**Bcl7c (BAF chromatin remodeling complex subunit BCL7C) in Rattus norvegicus**

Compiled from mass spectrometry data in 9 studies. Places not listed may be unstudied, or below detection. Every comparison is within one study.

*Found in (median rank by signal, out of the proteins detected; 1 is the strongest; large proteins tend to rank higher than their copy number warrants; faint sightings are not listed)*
- heart primordium: #1800 of 7200 (1 study)
- primitive heart tube: #2000 of 7100 (1 study)
- glomerulus: #2500 of 6200 (1 study)
- atrial cardiomyocytes: #2100 of 4400 (1 study)
- cardiomyocytes: #2500 of 4000 (1 study)
- kidney tubules: #3200 of 5900 (1 study)
- kidney: #3700 of 7600 (2 studies, 3400 to 3900)
- spinal cord: #3600 of 7100 (1 study)
- INS-1E cells: #4800 of 10000 (1 study)

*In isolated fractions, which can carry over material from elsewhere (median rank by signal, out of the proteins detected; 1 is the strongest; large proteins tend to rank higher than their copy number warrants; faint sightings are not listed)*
- INS-1E cells, nucleus: #2000 of 9300 (1 study)

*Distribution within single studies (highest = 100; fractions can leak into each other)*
- fractions of INS-1E cells: nucleus 100, membranes 27, whole 23, cytoplasm 7

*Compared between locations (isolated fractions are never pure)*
- cytoplasm vs total lysate [Rattus norvegicus INS-1E cells]: 3.4x lower (n=3)
- nucleus vs total lysate [Rattus norvegicus INS-1E cells]: 4.1x higher (n=3)

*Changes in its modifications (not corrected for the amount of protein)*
- S97 phosphorylation (D3ZUL4): aripiprazole vs untreated [differentiated rat L6 myotubes]: quantified only in aripiprazole (n=4)